## GLB1L (Beta-galactosidase-1-like protein) in Homo sapiens

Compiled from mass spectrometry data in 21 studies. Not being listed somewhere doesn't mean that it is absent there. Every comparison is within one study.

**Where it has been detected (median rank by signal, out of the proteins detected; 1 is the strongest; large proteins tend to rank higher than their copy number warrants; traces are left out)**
sperm — #630 of 3300 (8 studies, middle half 500 to 710)
UPMD2 cells — #1700 of 3200 (1 study)
renal proximal tubular epithelial cells (Homo sapiens with BK polyomavirus) — #3800 of 7500 (1 study)
retinal pigment epithelium — #3800 of 7100 (1 study)
renal proximal tubular epithelial cells — #4000 of 7500 (1 study)
kidney — #3800 of 5400 (2 studies, 3100 to 4400)

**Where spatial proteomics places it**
nucleus (UniProt gives secreted) — NCI-H727 cells

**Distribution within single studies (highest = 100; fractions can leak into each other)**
HCC1569 cells 100, BT-549 cells 50, HCC1954 cells 41, HCC70 cells 37, down to HCC1187 cells 29
HCC38 cells 100, T47D cells 29, HCC1143 cells 28, HCC1419 cells 27, down to SUM149PT cells 12
COG-LL-355h cells 100, TALL-104 cells 88, TMD5 cells 81, MOLT-13 cells 78, down to MHH-CALL-2 cells 20

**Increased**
embryoid bodies differentiated from human H9 embryonic stem cells vs human H9 embryonic stem cells | embryoid body differentiation vs undifferentiated stem cells | 2.1-fold (n=3)
embryoid bodies differentiated from human HS980 embryonic stem cells vs human HS980 embryonic stem cells | embryoid body differentiation vs undifferentiated stem cells | 2.2-fold (n=3)
human ReNcell neural stem cells differentiated into neurons | day 3 vs day 0 of neuronal induction, 2D culture | 2.8-fold (n=2)
human ReNcell neural stem cells differentiated into neurons | day 8 vs day 0 of neuronal induction, 2D culture | 3.9-fold (n=2)
human ReNcell neural stem cells differentiated into neurons | day 18 vs day 0 of neuronal induction, 2D culture | 3.3-fold (n=2)
human ReNcell neural stem cells differentiated into neurons | day 3 vs day 0 of neuronal induction, 3D culture | 1.8-fold (n=2)
human ReNcell neural stem cells differentiated into neurons | day 8 vs day 0 of neuronal induction, 3D culture | 1.5-fold (n=2)

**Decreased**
extracellular vesicles isolated from human amniotic fluid | term vs second trimester gestation | 3.1-fold (n=6)
human Calu-3 lung adenocarcinoma cells | alpha variant SARS-CoV-2 (7 days) vs not infected | 1.5-fold (n=3)
human MDA-MB-231 triple-negative breast cancer cells | cisplatin-resistant vs cisplatin-sensitive | 2.9-fold (n=3)
human induced pluripotent stem cell-derived retinal pigment epithelium monolayers | 12 h after enzymatic dissociation vs undissociated monolayer | 1.4-fold (n=3)
human induced pluripotent stem cell-derived retinal pigment epithelium monolayers | 48 h after enzymatic dissociation vs undissociated monolayer | 1.5-fold (n=3)